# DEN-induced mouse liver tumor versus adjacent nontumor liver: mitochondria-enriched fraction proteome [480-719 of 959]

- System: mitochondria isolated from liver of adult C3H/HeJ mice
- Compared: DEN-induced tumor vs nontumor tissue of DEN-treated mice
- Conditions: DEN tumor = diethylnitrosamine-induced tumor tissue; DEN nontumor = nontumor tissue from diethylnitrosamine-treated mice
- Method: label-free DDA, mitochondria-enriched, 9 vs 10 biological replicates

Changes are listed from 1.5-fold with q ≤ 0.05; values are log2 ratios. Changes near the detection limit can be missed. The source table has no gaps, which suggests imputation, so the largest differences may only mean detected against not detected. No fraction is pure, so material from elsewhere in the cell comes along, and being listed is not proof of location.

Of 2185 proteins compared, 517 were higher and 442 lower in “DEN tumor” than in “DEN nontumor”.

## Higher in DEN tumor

| symbol | accession | protein name | log2 fold change | replicates agreeing | q |
| --- | --- | --- | --- | --- | --- |
| Calu | O35887 | Calumenin | +1.3 | 9/9 | 5e-07 |
| Akap1 | O08715 | A-kinase anchor protein 1, mitochondrial | +1.3 | 8/9 | 0.003 |
| Apob | E9Q414 | Apolipoprotein B-100 | +1.3 | 9/9 | 5e-08 |
| H1-1 | P43275 | Histone H1.1 | +1.3 | 8/9 | 0.04 |
| Preb | Q9WUQ2 | Guanine nucleotide-exchange factor SEC12 | +1.3 | 9/9 | 2e-07 |
| Ppib | P24369 | Peptidyl-prolyl cis-trans isomerase B | +1.3 | 9/9 | 2e-06 |
| Scd1 | P13516 | Acyl-CoA desaturase 1 | +1.3 | 8/9 | 0.02 |
| Mios | Q8VE19 | GATOR2 complex protein MIOS | +1.3 | 8/9 | 0.003 |
| Slc27a4 | Q91VE0 | Long-chain fatty acid transport protein 4 | +1.3 | 9/9 | 0.04 |
| Slc38a10 | Q5I012 | Solute carrier family 38 member 10 | +1.3 | 9/9 | 0.0009 |
| Tmem120a | Q8C1E7 | Transmembrane protein 120A | +1.3 | 9/9 | 0.004 |
| Sigmar1 | O55242 | Sigma non-opioid intracellular receptor 1 | +1.3 | 8/9 | 0.001 |
| Pofut1 | Q91ZW2 | GDP-fucose protein O-fucosyltransferase 1 | +1.3 | 9/9 | 2e-05 |
| Golga3 | P55937 | Golgin subfamily A member 3 | +1.3 | 8/9 | 0.002 |
| Hsp90b1 | P08113 | Endoplasmin | +1.3 | 9/9 | 1e-07 |
| Mesd | Q9ERE7 | LRP chaperone MESD | +1.3 | 9/9 | 3e-07 |
| Fxr1 | Q61584 | RNA-binding protein FXR1 | +1.3 | 9/9 | 0.001 |
| Hnrnpd | Q60668 | Heterogeneous nuclear ribonucleoprotein D0 | +1.3 | 8/9 | 0.001 |
| F10 | O88947 | Coagulation factor X | +1.3 | 9/9 | 2e-06 |
| Hsd17b7 | O88736 | 3-keto-steroid reductase/17-beta-hydroxysteroid dehydrogenase 7 | +1.3 | 9/9 | 6e-05 |
| Tmc5 | Q32NZ6 | Transmembrane channel-like protein 5 | +1.3 | 7/9 | 0.02 |
| Upf1 | Q9EPU0 | Regulator of nonsense transcripts 1 | +1.2 | 8/9 | 0.006 |
| Eif6 | O55135 | Eukaryotic translation initiation factor 6 | +1.2 | 8/9 | 0.0003 |
| Arsg | Q3TYD4 | Arylsulfatase G | +1.2 | 9/9 | 2e-05 |
| Spcs3 | Q6ZWQ7 | Signal peptidase complex subunit 3 | +1.2 | 8/9 | 0.002 |
| Pla2g12b | Q99P27 | Group XIIB secretory phospholipase A2-like protein | +1.2 | 9/9 | 3e-07 |
| Serpina1d | Q00897 | Alpha-1-antitrypsin 1-4 | +1.2 | 9/9 | 0.002 |
| Azgp1 | Q64726 | Zinc-alpha-2-glycoprotein | +1.2 | 9/9 | 4e-08 |
| Erp29 | P57759 | Endoplasmic reticulum resident protein 29 | +1.2 | 9/9 | 4e-06 |
| Chid1 | Q922Q9 | Chitinase domain-containing protein 1 | +1.2 | 9/9 | 0.0006 |
| Asph | Q8BSY0 | Aspartyl/asparaginyl beta-hydroxylase | +1.2 | 9/9 | 0.002 |
| Tmed4 | Q8R1V4 | Transmembrane emp24 domain-containing protein 4 | +1.2 | 9/9 | 8e-07 |
| Rab33b | O35963 | Ras-related protein Rab-33B | +1.2 | 9/9 | 0.002 |
| Dhrs7 | Q9CXR1 | Dehydrogenase/reductase SDR family member 7 | +1.2 | 9/9 | 0.0001 |
| Clu | Q06890 | Clusterin | +1.2 | 9/9 | 0.001 |
| Fmo4 | Q8VHG0 | Dimethylaniline monooxygenase [N-oxide-forming] 4 | +1.2 | 9/9 | 2e-05 |
| Mbl2 | P41317 | Mannose-binding protein C | +1.2 | 9/9 | 0.0001 |
| Hsd17b12 | O70503 | Very-long-chain 3-oxoacyl-CoA reductase | +1.2 | 9/9 | 2e-07 |
| Hnrnpu | Q8VEK3 | Heterogeneous nuclear ribonucleoprotein U | +1.2 | 8/9 | 0.006 |
| Cnpy4 | Q8BQ47 | Protein canopy homolog 4 | +1.2 | 9/9 | 8e-06 |
| F9 | P16294 | Coagulation factor IX | +1.2 | 9/9 | 1e-05 |
| Lamtor1 | Q9CQ22 | Ragulator complex protein LAMTOR1 | +1.2 | 8/9 | 0.03 |
| Eif2ak2 | Q03963 | Interferon-induced, double-stranded RNA-activated protein kinase | +1.2 | 8/9 | 0.01 |
| Sec61a1 | P61620 | Protein transport protein Sec61 subunit alpha isoform 1 | +1.2 | 9/9 | 0.0001 |
| Apoa5 | Q8C7G5 | Apolipoprotein A-V | +1.2 | 9/9 | 0.0005 |
| Alg2 | Q9DBE8 | Alpha-1,3/1,6-mannosyltransferase ALG2 | +1.2 | 9/9 | 0.0005 |
| Soat2 | O88908 | Sterol O-acyltransferase 2 | +1.2 | 9/9 | 1e-05 |
| Agps | Q8C0I1 | Alkyldihydroxyacetonephosphate synthase, peroxisomal | +1.2 | 9/9 | 0.0009 |
| Amfr | Q9R049 | E3 ubiquitin-protein ligase AMFR | +1.2 | 8/9 | 0.009 |
| Hrg | Q9ESB3 | Histidine-rich glycoprotein | +1.1 | 9/9 | 3e-06 |
| Smoc1 | Q8BLY1 | SPARC-related modular calcium-binding protein 1 | +1.1 | 9/9 | 0.002 |
| Fkbp2 | P45878 | Peptidyl-prolyl cis-trans isomerase FKBP2 | +1.1 | 9/9 | 5e-05 |
| Tmx3 | Q8BXZ1 | Protein disulfide-isomerase TMX3 | +1.1 | 9/9 | 0.0002 |
| Sec11a | Q9R0P6 | Signal peptidase complex catalytic subunit SEC11A | +1.1 | 8/9 | 0.002 |
| Aldh1b1 | Q9CZS1 | Aldehyde dehydrogenase X, mitochondrial | +1.1 | 8/9 | 6e-05 |
| Dnajb11 | Q99KV1 | DnaJ homolog subfamily B member 11 | +1.1 | 9/9 | 9e-08 |
| Elapor1 | A2AFS3 | Endosome/lysosome-associated apoptosis and autophagy regulator 1 | +1.1 | 8/9 | 0.006 |
| Bnip1 | Q6QD59 | Vesicle transport protein SEC20 | +1.1 | 9/9 | 0.001 |
| Vars1 | Q9Z1Q9 | Valine--tRNA ligase | +1.1 | 7/9 | 0.02 |
| Crp | P14847 | C-reactive protein | +1.1 | 9/9 | 0.02 |
| Ptbp1 | P17225 | Polypyrimidine tract-binding protein 1 | +1.1 | 8/9 | 0.004 |
| Ppp1r3b | Q8C767 | Protein phosphatase 1 regulatory subunit 3B | +1.1 | 9/9 | 0.05 |
| Ckap4 | Q8BMK4 | Cytoskeleton-associated protein 4 | +1.1 | 9/9 | 2e-05 |
| Cfh | P06909 | Complement factor H | +1.1 | 9/9 | 2e-06 |
| Rbp4 | Q00724 | Retinol-binding protein 4 | +1.1 | 8/9 | 0.003 |
| Rpl11 | Q9CXW4 | Large ribosomal subunit protein uL5 | +1.1 | 9/9 | 0.0006 |
| Creld2 | Q9CYA0 | Protein disulfide isomerase Creld2 | +1.1 | 9/9 | 2e-05 |
| Neu1 | O35657 | Sialidase-1 | +1.1 | 8/9 | 0.01 |
| Cd36 | Q08857 | Platelet glycoprotein 4 | +1.1 | 9/9 | 0.002 |
| Rps23 | P62267 | Small ribosomal subunit protein uS12 | +1.1 | 9/9 | 2e-06 |
| Hyou1 | Q9JKR6 | Hypoxia up-regulated protein 1 | +1.1 | 9/9 | 1e-05 |
| Isg15 | Q64339 | Ubiquitin-like protein ISG15 | +1.1 | 9/9 | 0.002 |
| Helz2 | E9QAM5 | 3'-5' exoribonuclease HELZ2 | +1.1 | 9/9 | 0.0002 |
| Sgpp1 | Q9JI99 | Sphingosine-1-phosphate phosphatase 1 | +1.1 | 8/9 | 0.02 |
| Etf1 | Q8BWY3 | Eukaryotic peptide chain release factor subunit 1 | +1.1 | 9/9 | 7e-06 |
| Stt3b | Q3TDQ1 | Dolichyl-diphosphooligosaccharide--protein glycosyltransferase subunit STT3B | +1.1 | 9/9 | 0.0002 |
| Pdia3 | P27773 | Protein disulfide-isomerase A3 | +1.1 | 9/9 | 2e-07 |
| Itih4 | A6X935 | Inter alpha-trypsin inhibitor, heavy chain 4 | +1.1 | 9/9 | 0.0003 |
| Hsd11b1 | P50172 | 11-beta-hydroxysteroid dehydrogenase 1 | +1.1 | 9/9 | 4e-06 |
| Fdps | Q920E5 | Farnesyl pyrophosphate synthase | +1.1 | 9/9 | 0.0001 |
| Colgalt1 | Q8K297 | Procollagen galactosyltransferase 1 | +1.1 | 9/9 | 2e-05 |
| Hspg2 | Q05793 | Basement membrane-specific heparan sulfate proteoglycan core protein | +1.1 | 9/9 | 0.003 |
| Mgat2 | Q921V5 | Alpha-1,6-mannosyl-glycoprotein 2-beta-N-acetylglucosaminyltransferase | +1.1 | 9/9 | 8e-05 |
| Itpr2 | Q9Z329 | Inositol 1,4,5-trisphosphate-gated calcium channel ITPR2 | +1.1 | 9/9 | 0.0002 |
| Serpinc1 | P32261 | Antithrombin-III | +1.0 | 9/9 | 2e-06 |
| Tmed10 | Q9D1D4 | Transmembrane emp24 domain-containing protein 10 | +1.0 | 9/9 | 8e-07 |
| Vat1 | Q62465 | Synaptic vesicle membrane protein VAT-1 homolog | +1.0 | 8/9 | 0.02 |
| Vapa | Q9WV55 | Vesicle-associated membrane protein-associated protein A | +1.0 | 9/9 | 0.002 |
| Tm9sf1 | Q9DBU0 | Transmembrane 9 superfamily member 1 | +1.0 | 8/9 | 0.02 |
| Cyp2a12 | P56593 | Cytochrome P450 2A12 | +1.0 | 9/9 | 5e-07 |
| Tmed9 | Q99KF1 | Transmembrane emp24 domain-containing protein 9 | +1.0 | 9/9 | 3e-06 |
| Rps10 | P63325 | Small ribosomal subunit protein eS10 | +1.0 | 9/9 | 2e-05 |
| Gltpd2 | Q8K0R6 | Glycolipid transfer protein domain-containing protein 2 | +1.0 | 9/9 | 0.0004 |
| Vtn | P29788 | Vitronectin | +1.0 | 9/9 | 0.0003 |
| Rtcb | Q99LF4 | RNA-splicing ligase RtcB homolog | +1.0 | 9/9 | 9e-05 |
| Tmem214 | Q8BM55 | Transmembrane protein 214 | +1.0 | 9/9 | 0.02 |
| Lgals3bp | Q07797 | Galectin-3-binding protein | +1.0 | 9/9 | 0.0002 |
| Mcfd2 | Q8K5B2 | Multiple coagulation factor deficiency protein 2 homolog | +1.0 | 9/9 | 9e-05 |
| Dhcr24 | Q8VCH6 | Delta(24)-sterol reductase | +1.0 | 9/9 | 0.001 |
| Armc10 | Q9D0L7 | Armadillo repeat-containing protein 10 | +1.0 | 9/9 | 9e-05 |
| Faf2 | Q3TDN2 | FAS-associated factor 2 | +1.0 | 9/9 | 0.001 |
| Man2a1 | P27046 | Alpha-mannosidase 2 | +1.0 | 9/9 | 1e-05 |
| Rpn1 | Q91YQ5 | Dolichyl-diphosphooligosaccharide--protein glycosyltransferase subunit 1 | +1.0 | 9/9 | 9e-09 |
| Tagln2 | Q9WVA4 | Transgelin-2 | +1.0 | 9/9 | 0.0006 |
| C3 | P01027 | Complement C3 | +1.0 | 9/9 | 0.0005 |
| P2rx4 | Q9JJX6 | P2X purinoceptor 4 | +1.0 | 9/9 | 0.005 |
| Gpam | Q61586 | Glycerol-3-phosphate acyltransferase 1, mitochondrial | +1.0 | 9/9 | 4e-06 |
| Sgpl1 | Q8R0X7 | Sphingosine-1-phosphate lyase 1 | +1.0 | 9/9 | 4e-06 |
| Caprin1 | Q60865 | Caprin-1 | +1.0 | 8/9 | 0.0004 |
| Rps28 | P62858 | Small ribosomal subunit protein eS28 | +1.0 | 8/9 | 0.007 |
| Stim1 | P70302 | Stromal interaction molecule 1 | +1.0 | 9/9 | 6e-06 |
| Cnpy2 | Q9QXT0 | Protein canopy homolog 2 | +1.0 | 9/9 | 5e-05 |
| Gm2a | Q60648 | Ganglioside GM2 activator | +1.0 | 9/9 | 2e-05 |
| Zc3h15 | Q3TIV5 | Zinc finger CCCH domain-containing protein 15 | +1.0 | 8/9 | 0.02 |
| Hnrnpa2b1 | O88569 | Heterogeneous nuclear ribonucleoproteins A2/B1 | +1.0 | 7/9 | 0.008 |
| Dnase2 | P56542 | Deoxyribonuclease-2-alpha | +1.0 | 7/9 | 0.03 |
| Serpinh1 | P19324 | Serpin H1 | +1.0 | 9/9 | 0.0004 |
| Metap1d | Q9CPW9 | Methionine aminopeptidase 1D, mitochondrial | +1.0 | 9/9 | 0.0009 |
| Adpgk | Q8VDL4 | ADP-dependent glucokinase | +1.0 | 9/9 | 0.002 |
| Syncrip | Q7TMK9 | Heterogeneous nuclear ribonucleoprotein Q | +1.0 | 9/9 | 3e-05 |

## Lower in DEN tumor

| gene | accession | protein name | log2 fold change | replicates agreeing | q |
| --- | --- | --- | --- | --- | --- |
| Amdhd1 | Q9DBA8 | Probable imidazolonepropionase | -1.0 | 9/9 | 5e-05 |
| Cfl2 | P45591 | Cofilin-2 | -1.0 | 9/9 | 0.0003 |
| Ndufb3 | Q9CQZ6 | NADH dehydrogenase [ubiquinone] 1 beta subcomplex subunit 3 | -1.0 | 9/9 | 2e-07 |
| Actr2 | P61161 | Actin-related protein 2 | -1.0 | 9/9 | 0.003 |
| Slc25a42 | Q8R0Y8 | Mitochondrial coenzyme A transporter SLC25A42 | -1.0 | 8/9 | 0.003 |
| Coro7 | Q9D2V7 | Coronin-7 | -1.0 | 8/9 | 0.005 |
| Ethe1 | Q9DCM0 | Persulfide dioxygenase ETHE1, mitochondrial | -1.0 | 9/9 | 2e-05 |
| Acadsb | Q9DBL1 | Short/branched chain specific acyl-CoA dehydrogenase, mitochondrial | -1.0 | 9/9 | 0.0003 |
| Hal | P35492 | Histidine ammonia-lyase | -1.0 | 8/9 | 0.005 |
| Mtfp1 | Q9CRB8 | Mitochondrial fission process protein 1 | -1.0 | 9/9 | 0.003 |
| Ndufs1 | Q91VD9 | NADH-ubiquinone oxidoreductase 75 kDa subunit, mitochondrial | -1.0 | 9/9 | 5e-06 |
| Pdzk1 | Q9JIL4 | Na(+)/H(+) exchange regulatory cofactor NHE-RF3 | -1.0 | 9/9 | 5e-05 |
| Hint2 | Q9D0S9 | Adenosine 5'-monophosphoramidase HINT2 | -1.0 | 9/9 | 2e-06 |
| Ndufb10 | Q9DCS9 | NADH dehydrogenase [ubiquinone] 1 beta subcomplex subunit 10 | -1.0 | 9/9 | 1e-06 |
| Ndufa11 | Q9D8B4 | NADH dehydrogenase [ubiquinone] 1 alpha subcomplex subunit 11 | -1.0 | 9/9 | 0.0001 |
| Ndufb9 | Q9CQJ8 | NADH dehydrogenase [ubiquinone] 1 beta subcomplex subunit 9 | -1.0 | 9/9 | 4e-07 |
| Arpc5l | Q9D898 | Actin-related protein 2/3 complex subunit 5-like protein | -1.0 | 9/9 | 0.0001 |
| Cryz | P47199 | Quinone oxidoreductase | -1.0 | 9/9 | 8e-06 |
| Plxnb2 | B2RXS4 | Plexin-B2 | -1.0 | 9/9 | 2e-06 |
| Ndufb4 | Q9CQC7 | NADH dehydrogenase [ubiquinone] 1 beta subcomplex subunit 4 | -1.0 | 9/9 | 3e-06 |
| Atp5f1d | Q9D3D9 | ATP synthase F(1) complex subunit delta, mitochondrial | -1.0 | 9/9 | 4e-06 |
| Lactb2 | Q99KR3 | Endoribonuclease LACTB2 | -0.9 | 9/9 | 5e-06 |
| Actr3 | Q99JY9 | Actin-related protein 3 | -0.9 | 9/9 | 0.0004 |
| Blvrb | Q923D2 | Flavin reductase (NADPH) | -0.9 | 9/9 | 0.0002 |
| Prdx1 | P35700 | Peroxiredoxin-1 | -0.9 | 9/9 | 2e-05 |
| Abcc3 | B2RX12 | ATP-binding cassette sub-family C member 3 | -0.9 | 9/9 | 0.0002 |
| Coq8a | Q60936 | Atypical kinase COQ8A, mitochondrial | -0.9 | 9/9 | 0.0003 |
| Rmnd1 | Q8CI78 | Required for meiotic nuclear division protein 1 homolog | -0.9 | 9/9 | 0.0009 |
| Ces3a | Q63880 | Carboxylesterase 3A | -0.9 | 8/9 | 0.0006 |
| L2hgdh | Q91YP0 | L-2-hydroxyglutarate dehydrogenase, mitochondrial | -0.9 | 9/9 | 2e-05 |
| Ndufab1 | Q9CR21 | Acyl carrier protein, mitochondrial | -0.9 | 9/9 | 2e-05 |
| Alad | P10518 | Delta-aminolevulinic acid dehydratase | -0.9 | 8/9 | 0.0001 |
| Cpox | P36552 | Oxygen-dependent coproporphyrinogen-III oxidase, mitochondrial | -0.9 | 9/9 | 0.0001 |
| Uqcrc2 | Q9DB77 | Cytochrome b-c1 complex subunit 2, mitochondrial | -0.9 | 9/9 | 4e-08 |
| Ndufb1 | P0DN34 | NADH dehydrogenase [ubiquinone] 1 beta subcomplex subunit 1 | -0.9 | 9/9 | 5e-06 |
| Xylb | Q3TNA1 | Xylulose kinase | -0.9 | 9/9 | 0.0009 |
| Stard10 | Q9JMD3 | START domain-containing protein 10 | -0.9 | 8/9 | 0.04 |
| Aldh4a1 | Q8CHT0 | Delta-1-pyrroline-5-carboxylate dehydrogenase, mitochondrial | -0.9 | 9/9 | 7e-08 |
| Ugt1a6 | Q64435 | UDP-glucuronosyltransferase 1A6 | -0.9 | 9/9 | 0.0003 |
| Atp1a1 | Q8VDN2 | Sodium/potassium-transporting ATPase subunit alpha-1 | -0.9 | 9/9 | 3e-06 |
| Cpt2 | P52825 | Carnitine O-palmitoyltransferase 2, mitochondrial | -0.9 | 9/9 | 0.0005 |
| Gprin3 | Q8BWS5 | G protein-regulated inducer of neurite outgrowth 3 | -0.9 | 9/9 | 0.0003 |
| Epb41l5 | Q8BGS1 | Band 4.1-like protein 5 | -0.9 | 9/9 | 0.007 |
| Etfdh | Q921G7 | Electron transfer flavoprotein-ubiquinone oxidoreductase, mitochondrial | -0.9 | 9/9 | 2e-06 |
| Lifr | P42703 | Leukemia inhibitory factor receptor | -0.9 | 9/9 | 0.03 |
| Atp1b1 | P14094 | Sodium/potassium-transporting ATPase subunit beta-1 | -0.9 | 9/9 | 0.0001 |
| Pah | P16331 | Phenylalanine-4-hydroxylase | -0.9 | 8/9 | 0.005 |
| Mat1a | Q91X83 | S-adenosylmethionine synthase isoform type-1 | -0.9 | 9/9 | 0.001 |
| Slc25a13 | Q9QXX4 | Electrogenic aspartate/glutamate antiporter SLC25A13, mitochondrial | -0.9 | 9/9 | 3e-06 |
| Haao | Q78JT3 | 3-hydroxyanthranilate 3,4-dioxygenase | -0.9 | 9/9 | 5e-06 |
| Mtco2 | P00405 | Cytochrome c oxidase subunit 2 | -0.9 | 8/9 | 0.002 |
| Cdc42bpb | Q7TT50 | Serine/threonine-protein kinase MRCK beta | -0.9 | 9/9 | 3e-05 |
| Coro1b | Q9WUM3 | Coronin-1B | -0.9 | 9/9 | 0.0004 |
| Ndufa10 | Q99LC3 | NADH dehydrogenase [ubiquinone] 1 alpha subcomplex subunit 10, mitochondrial | -0.9 | 9/9 | 7e-07 |
| Lcp1 | Q61233 | Plastin-2 | -0.9 | 7/9 | 0.008 |
| Rpusd3 | Q14AI6 | Mitochondrial mRNA pseudouridine synthase Rpusd3 | -0.9 | 9/9 | 0.02 |
| Bckdhb | Q6P3A8 | 2-oxoisovalerate dehydrogenase subunit beta, mitochondrial | -0.9 | 9/9 | 2e-05 |
| Ndufs4 | Q9CXZ1 | NADH dehydrogenase [ubiquinone] iron-sulfur protein 4, mitochondrial | -0.9 | 9/9 | 0.001 |
| Aldh1a7 | O35945 | Aldehyde dehydrogenase, cytosolic 1 | -0.9 | 8/9 | 0.002 |
| Acad10 | Q8K370 | Acyl-CoA dehydrogenase family member 10 | -0.9 | 9/9 | 0.0003 |
| Cox6c | Q9CPQ1 | Cytochrome c oxidase subunit 6C | -0.9 | 9/9 | 3e-05 |
| Scarb2 | O35114 | Lysosome membrane protein 2 | -0.9 | 9/9 | 3e-06 |
| Flad1 | Q8R123 | FAD synthase | -0.9 | 9/9 | 0.004 |
| Abi1 | Q8CBW3 | Abl interactor 1 | -0.8 | 8/9 | 0.004 |
| Glb1 | P23780 | Beta-galactosidase | -0.8 | 8/9 | 0.003 |
| Uqcrb | Q9D855 | Cytochrome b-c1 complex subunit 7 | -0.8 | 9/9 | 1e-05 |
| Aldh6a1 | Q9EQ20 | Methylmalonate-semialdehyde/malonate-semialdehyde dehydrogenase [acylating], mitochondrial | -0.8 | 9/9 | 0.0001 |
| Cox5b | P19536 | Cytochrome c oxidase subunit 5B, mitochondrial | -0.8 | 9/9 | 0.0001 |
| Dlg1 | Q811D0 | Disks large homolog 1 | -0.8 | 9/9 | 0.0006 |
| Slc25a15 | Q9WVD5 | Mitochondrial ornithine transporter 1 | -0.8 | 9/9 | 3e-05 |
| Ndufa9 | Q9DC69 | NADH dehydrogenase [ubiquinone] 1 alpha subcomplex subunit 9, mitochondrial | -0.8 | 9/9 | 5e-07 |
| Ces1 | Q8VCC2 | Liver carboxylesterase 1 | -0.8 | 7/9 | 0.01 |
| Hagh | Q99KB8 | Hydroxyacylglutathione hydrolase, mitochondrial | -0.8 | 9/9 | 5e-07 |
| Ivd | Q9JHI5 | Isovaleryl-CoA dehydrogenase, mitochondrial | -0.8 | 9/9 | 1e-06 |
| Itga5 | P11688 | Integrin alpha-5 | -0.8 | 8/9 | 0.01 |
| Lasp1 | Q61792 | LIM and SH3 domain protein 1 | -0.8 | 9/9 | 0.01 |
| Aldh7a1 | Q9DBF1 | Alpha-aminoadipic semialdehyde dehydrogenase | -0.8 | 9/9 | 1e-06 |
| Itpr1 | P11881 | Inositol 1,4,5-trisphosphate-gated calcium channel ITPR1 | -0.8 | 7/9 | 0.03 |
| Coq9 | Q8K1Z0 | Ubiquinone biosynthesis protein COQ9, mitochondrial | -0.8 | 9/9 | 0.0002 |
| Mrps23 | Q8VE22 | Small ribosomal subunit protein mS23 | -0.8 | 9/9 | 4e-05 |
| Paqr9 | Q6TCG2 | Membrane progesterone receptor epsilon | -0.8 | 9/9 | 0.02 |
| Sdha | Q8K2B3 | Succinate dehydrogenase [ubiquinone] flavoprotein subunit, mitochondrial | -0.8 | 9/9 | 5e-08 |
| Stxbp3 | Q60770 | Syntaxin-binding protein 3 | -0.8 | 9/9 | 0.05 |
| Q8VE95 | Q8VE95 | UPF0598 protein C8orf82 homolog | -0.8 | 9/9 | 0.0007 |
| Timm10 | P62073 | Mitochondrial import inner membrane translocase subunit Tim10 | -0.8 | 9/9 | 0.005 |
| Dynll2 | Q9D0M5 | Dynein light chain 2, cytoplasmic | -0.8 | 9/9 | 0.02 |
| Adh5 | P28474 | Alcohol dehydrogenase class-3 | -0.8 | 9/9 | 0.001 |
| Sdhb | Q9CQA3 | Succinate dehydrogenase [ubiquinone] iron-sulfur subunit, mitochondrial | -0.8 | 9/9 | 2e-06 |
| Glo1 | Q9CPU0 | Lactoylglutathione lyase | -0.8 | 9/9 | 0.006 |
| Hoga1 | Q9DCU9 | 4-hydroxy-2-oxoglutarate aldolase, mitochondrial | -0.8 | 9/9 | 1e-05 |
| Cotl1 | Q9CQI6 | Coactosin-like protein | -0.8 | 9/9 | 0.05 |
| Lgals8 | Q9JL15 | Galectin-8 | -0.8 | 9/9 | 0.003 |
| Qdpr | Q8BVI4 | Dihydropteridine reductase | -0.8 | 9/9 | 2e-05 |
| Cox4i1 | P19783 | Cytochrome c oxidase subunit 4 isoform 1, mitochondrial | -0.8 | 9/9 | 5e-06 |
| Ndufv1 | Q91YT0 | NADH dehydrogenase [ubiquinone] flavoprotein 1, mitochondrial | -0.8 | 9/9 | 3e-06 |
| Dstn | Q9R0P5 | Destrin | -0.8 | 9/9 | 0.006 |
| Selenbp1 | P17563 | Methanethiol oxidase | -0.8 | 9/9 | 0.005 |
| Pacsin3 | Q99JB8 | Protein kinase C and casein kinase II substrate protein 3 | -0.8 | 8/9 | 0.005 |
| Pacsin2 | Q9WVE8 | Protein kinase C and casein kinase substrate in neurons protein 2 | -0.8 | 9/9 | 0.0002 |
| Shmt1 | P50431 | Serine hydroxymethyltransferase, cytosolic | -0.8 | 8/9 | 0.002 |
| Ptpmt1 | Q66GT5 | Phosphatidylglycerophosphatase and protein-tyrosine phosphatase 1 | -0.8 | 9/9 | 0.0002 |
| Cyp2f2 | P33267 | Cytochrome P450 2F2 | -0.8 | 7/9 | 0.04 |
| Acad8 | Q9D7B6 | Isobutyryl-CoA dehydrogenase, mitochondrial | -0.8 | 9/9 | 9e-06 |
| Hdhd3 | Q9CYW4 | Haloacid dehalogenase-like hydrolase domain-containing protein 3 | -0.8 | 9/9 | 2e-05 |
| Otc | P11725 | Ornithine transcarbamylase, mitochondrial | -0.8 | 9/9 | 1e-06 |
| Acat2 | Q8CAY6 | Acetyl-CoA acetyltransferase, cytosolic | -0.8 | 9/9 | 0.0004 |
| Ndufa2 | Q9CQ75 | NADH dehydrogenase [ubiquinone] 1 alpha subcomplex subunit 2 | -0.7 | 9/9 | 7e-05 |
| Atp5pb | Q9CQQ7 | ATP synthase peripheral stalk subunit b, mitochondrial | -0.7 | 9/9 | 0.0008 |
| Nags | Q8R4H7 | N-acetylglutamate synthase, mitochondrial | -0.7 | 8/9 | 0.0002 |
| Gfer | P56213 | FAD-linked sulfhydryl oxidase ALR | -0.7 | 9/9 | 0.001 |
| Tfrc | Q62351 | Transferrin receptor protein 1 | -0.7 | 8/9 | 0.03 |
| Ndufs2 | Q91WD5 | NADH dehydrogenase [ubiquinone] iron-sulfur protein 2, mitochondrial | -0.7 | 9/9 | 1e-05 |
| Napg | Q9CWZ7 | Gamma-soluble NSF attachment protein | -0.7 | 9/9 | 0.01 |
| Anxa6 | P14824 | Annexin A6 | -0.7 | 9/9 | 0.0002 |
| Arpc5 | Q9CPW4 | Actin-related protein 2/3 complex subunit 5 | -0.7 | 9/9 | 0.003 |
| Lgals9 | O08573 | Galectin-9 | -0.7 | 9/9 | 3e-05 |
| Uqcrq | Q9CQ69 | Cytochrome b-c1 complex subunit 8 | -0.7 | 9/9 | 6e-06 |
| Ephx2 | P34914 | Bifunctional epoxide hydrolase 2 | -0.7 | 8/9 | 0.003 |
| Hdhd2 | Q3UGR5 | Haloacid dehalogenase-like hydrolase domain-containing protein 2 | -0.7 | 9/9 | 0.002 |
| Atp5me | Q06185 | ATP synthase F(0) complex subunit e, mitochondrial | -0.7 | 9/9 | 2e-05 |